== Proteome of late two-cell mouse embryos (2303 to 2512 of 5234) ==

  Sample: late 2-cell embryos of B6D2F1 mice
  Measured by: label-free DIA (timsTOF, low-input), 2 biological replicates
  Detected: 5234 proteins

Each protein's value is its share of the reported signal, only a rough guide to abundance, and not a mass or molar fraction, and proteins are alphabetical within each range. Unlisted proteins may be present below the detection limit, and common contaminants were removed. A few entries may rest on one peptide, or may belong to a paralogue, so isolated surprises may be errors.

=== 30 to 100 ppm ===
symbol,description
Abcb1b,ATP-dependent translocase ABCB1
Add1,Alpha-adducin
Agpat5,1-acyl-sn-glycerol-3-phosphate acyltransferase epsilon
Aldh3a2,Aldehyde dehydrogenase family 3 member A2
Aldoc,Fructose-bisphosphate aldolase C
Anp32a,Acidic leucine-rich nuclear phosphoprotein 32 family member A
Apip,Methylthioribulose-1-phosphate dehydratase
Aprt,Adenine phosphoribosyltransferase
Arl6,ADP-ribosylation factor-like protein 6
Arl8b,ADP-ribosylation factor-like protein 8B
Asph,Aspartyl/asparaginyl beta-hydroxylase
Atg7,Ubiquitin-like modifier-activating enzyme ATG7
Atp11c,Phospholipid-transporting ATPase 11C
B2m,Beta-2-microglobulin
Babam1,BRISC and BRCA1-A complex member 1
Banf1,Barrier-to-autointegration factor
Bcl2l1,Bcl-2-like protein 1
Bmp15,Bone morphogenetic protein 15
Braf,Serine/threonine-protein kinase B-raf
Brix1,Ribosome biogenesis protein BRX1 homolog
Bst2,Bone marrow stromal antigen 2
Calcoco2,Calcium-binding and coiled-coil domain-containing protein 2
Camkmt,Calmodulin-lysine N-methyltransferase
Ccndbp1,Cyclin-D1-binding protein 1
Cdc73,Parafibromin
Cecr2,Chromatin remodeling regulator CECR2
Cenpv,Centromere protein V
Cep70,Centrosomal protein of 70 kDa
Cers5,Ceramide synthase 5
Clp1,Polyribonucleotide 5'-hydroxyl-kinase Clp1
Cnot6l,CCR4-NOT transcription complex subunit 6-like
Cnpy2,Protein canopy homolog 2
Coa3,"Cytochrome c oxidase assembly factor 3 homolog, mitochondrial"
Cog4,Conserved oligomeric Golgi complex subunit 4
Col6a5,Collagen alpha-5(VI) chain
Cotl1,Coactosin-like protein
Cox7a2,"Cytochrome c oxidase subunit 7A2, mitochondrial"
Cpap,Centrosomal P4.1-associated protein
Dbnl,Drebrin-like protein
Dcun1d2,DCN1-like protein 2
Ddah1,"N(G),N(G)-dimethylarginine dimethylaminohydrolase 1"
Ddx42,ATP-dependent RNA helicase DDX42
Dhrs7b,Dehydrogenase/reductase SDR family member 7B
Dipk2a,Divergent protein kinase domain 2A
Dnajc9,DnaJ homolog subfamily C member 9
Dnal4,Dynein axonemal light chain 4
Dock7,Dedicator of cytokinesis protein 7
Dusp12,Dual specificity protein phosphatase 12
Dym,Dymeclin
Ehd1,EH domain-containing protein 1
Eif3d,Eukaryotic translation initiation factor 3 subunit D
Emc2,ER membrane protein complex subunit 2
Emc8,ER membrane protein complex subunit 8
Entpd2,Ectonucleoside triphosphate diphosphohydrolase 2
Ero1b,ERO1-like protein beta
Evi5,Ecotropic viral integration site 5 protein
Exosc9,Exosome complex component RRP45
Faf1,FAS-associated factor 1
Fbxo40,F-box only protein 40
Fdxr,"NADPH:adrenodoxin oxidoreductase, mitochondrial"
Fen1,Flap endonuclease 1
Fibp,Acidic fibroblast growth factor intracellular-binding protein
Fkbp3,Peptidyl-prolyl cis-trans isomerase FKBP3
Flna,Filamin-A
G3bp1,Ras GTPase-activating protein-binding protein 1
Gabarapl2,Gamma-aminobutyric acid receptor-associated protein-like 2
Galt,Galactose-1-phosphate uridylyltransferase
Gar1,H/ACA ribonucleoprotein complex subunit 1
Gas6,Growth arrest-specific protein 6
Gcnt4,"Beta-1,3-galactosyl-O-glycosyl-glycoprotein beta-1,6-N-acetylglucosaminyltransferase 4"
Ggact,Gamma-glutamylaminecyclotransferase
Gnpnat1,Glucosamine 6-phosphate N-acetyltransferase
Grb2,Growth factor receptor-bound protein 2
Gtpbp1,GTP-binding protein 1
Gzf1,GDNF-inducible zinc finger protein 1
H1.8,Histone H1.8
Hax1,HCLS1-associated protein X-1
Hbs1l,HBS1-like protein
Hdgf,Hepatoma-derived growth factor
Hgs,Hepatocyte growth factor-regulated tyrosine kinase substrate
Hm13,Signal peptide peptidase
Hmg20a,High mobility group protein 20A
Hsdl2,Hydroxysteroid dehydrogenase-like protein 2
Hsf2bp,Heat shock factor 2-binding protein
Hspb1,Heat shock protein beta-1
Htatip2,Protein HTATIP2
Hykk,Hydroxylysine kinase
Il1rap,Interleukin-1 receptor accessory protein
Khdrbs1,"KH domain-containing, RNA-binding, signal transduction-associated protein 1"
Kif5b,Kinesin-1 heavy chain
Klhl12,Kelch-like protein 12
Kpna6,Importin subunit alpha-7
Lamtor4,Ragulator complex protein LAMTOR4
Lgals8,Galectin-8
Lyz1,Lysozyme C-1
Mcat,"Malonyl-CoA-acyl carrier protein transacylase, mitochondrial"
Mcm6,DNA replication licensing factor MCM6
Metap1,Methionine aminopeptidase 1
Mettl26,Methyltransferase-like 26
Mlf2,Myeloid leukemia factor 2
Mmgt1,ER membrane protein complex subunit 5
Mmut,"Methylmalonyl-CoA mutase, mitochondrial"
Mon1a,Vacuolar fusion protein MON1 homolog A
Mpdz,Multiple PDZ domain protein
Mrps28,Small ribosomal subunit protein bS1m
Mrps31,Small ribosomal subunit protein mS31
Mrps5,Small ribosomal subunit protein uS5m
Mtpn,Myotrophin
Myg1,MYG1 exonuclease
Ndufaf3,NADH dehydrogenase [ubiquinone] 1 alpha subcomplex assembly factor 3
Nefm,Neurofilament medium polypeptide
Nipsnap3b,Protein NipSnap homolog 3B
Nmd3,60S ribosomal export protein NMD3
Nras,GTPase NRas
Nub1,NEDD8 ultimate buster 1
Nudt8,Mitochondrial coenzyme A diphosphatase NUDT8
Nup188,Nucleoporin NUP188
Nup37,Nucleoporin Nup37
Nxn,Nucleoredoxin
Obp1a,Odorant-binding protein 1a
Ogfod3,2-oxoglutarate and iron-dependent oxygenase domain-containing protein 3
Opa3,Optic atrophy 3 protein homolog
Pdxk,Pyridoxal kinase
Pex5,Peroxisomal targeting signal 1 receptor
Pfdn5,Prefoldin subunit 5
Phf1,PHD finger protein 1
Phf14,PHD finger protein 14
Picalm,Phosphatidylinositol-binding clathrin assembly protein
Pip5k1c,Phosphatidylinositol 4-phosphate 5-kinase type-1 gamma
Pla2g15,Lysosomal phospholipase A and acyltransferase
Plch1,"1-phosphatidylinositol 4,5-bisphosphate phosphodiesterase eta-1"
Pmpcb,Mitochondrial-processing peptidase subunit beta
Pmvk,Phosphomevalonate kinase
Pole3,DNA polymerase epsilon subunit 3
Ppm1f,Protein phosphatase 1F
Ppm1h,Protein phosphatase 1H
Prmt1,Protein arginine N-methyltransferase 1
Prmt5,Protein arginine N-methyltransferase 5
Prps1,Ribose-phosphate pyrophosphokinase 1
Ptpn2,Tyrosine-protein phosphatase non-receptor type 2
Rab23,Ras-related protein Rab-23
Rab5if,GEL complex subunit OPTI
Rbm26,RNA-binding protein 26
Rbm39,RNA-binding protein 39
Rfc3,Replication factor C subunit 3
Rfc5,Replication factor C subunit 5
Rfk,Riboflavin kinase
Rhbdd1,Rhomboid-related protein 4
Rnf141,RING finger protein 141
Rnls,Renalase
Rpe,Ribulose-phosphate 3-epimerase
Rpia,Ribose-5-phosphate isomerase
Rpl32,Large ribosomal subunit protein eL32
Rps24,Small ribosomal subunit protein eS24
Rsc1a1,Regulatory solute carrier protein family 1 member 1
Rsu1,Ras suppressor protein 1
Rtn4ip1,"NAD(P)H oxidoreductase RTN4IP1, mitochondrial"
Sap30bp,SAP30-binding protein
Scyl1,N-terminal kinase-like protein
Serinc5,Serine incorporator 5
Sgpl1,Sphingosine-1-phosphate lyase 1
Sh2d3c,SH2 domain-containing protein 3C
Skic8,Superkiller complex protein 8
Slc6a9,Sodium- and chloride-dependent glycine transporter 1
Smim8,Small integral membrane protein 8
Smpd4,Sphingomyelin phosphodiesterase 4
Smyd3,Histone-lysine N-methyltransferase SMYD3
Snrpa,U1 small nuclear ribonucleoprotein A
Snrpf,Small nuclear ribonucleoprotein F
Snu13,NHP2-like protein 1
Snw1,SNW domain-containing protein 1
Snx16,Sorting nexin-16
Srpk2,SRSF protein kinase 2
Srpra,Signal recognition particle receptor subunit alpha
Srsf6,Serine/arginine-rich splicing factor 6
Srsf9,Serine/arginine-rich splicing factor 9
Stx16,Syntaxin-16
Stx7,Syntaxin-7
Szrd1,SUZ RNA-binding domain-containing
Tdpoz4,TD and POZ domain-containing protein 4
Tdrd3,Tudor domain-containing protein 3
Tefm,"Transcription elongation factor, mitochondrial"
Tiam1,Rho guanine nucleotide exchange factor TIAM1
Tm9sf1,Transmembrane 9 superfamily member 1
Tmem169,Transmembrane protein 169
Tmem230,Transmembrane protein 230
Tpm3,Tropomyosin alpha-3 chain
Tra2b,Transformer-2 protein homolog beta
Trappc2,Trafficking protein particle complex subunit 2
Trim36,E3 ubiquitin-protein ligase Trim36
Trim75,Tripartite motif-containing protein 75
Trmt1,tRNA (guanine(26)-N(2))-dimethyltransferase
Trmt11,tRNA (guanine(10)-N(2))-methyltransferase TRMT11
Ttc27,Tetratricopeptide repeat protein 27
Ttk,Dual specificity protein kinase TTK
Tubal3,Tubulin alpha chain-like 3
Tvp23b,Golgi apparatus membrane protein TVP23 homolog B
Uap1,UDP-N-acetylhexosamine pyrophosphorylase
Ubash3b,Ubiquitin-associated and SH3 domain-containing protein B
Usp2,Ubiquitin carboxyl-terminal hydrolase 2
Vps36,Vacuolar protein-sorting-associated protein 36
Vps39,Vam6/Vps39-like protein
Vps52,Vacuolar protein sorting-associated protein 52 homolog
Wdr47,WD repeat-containing protein 47
Whamm,"WASP homolog-associated protein with actin, membranes and microtubules"
Wipi2,WD repeat domain phosphoinositide-interacting protein 2
Xrcc6,X-ray repair cross-complementing protein 6
Xylb,Xylulose kinase
Zbtb18,Zinc finger and BTB domain-containing protein 18
Znf706,Zinc finger protein 706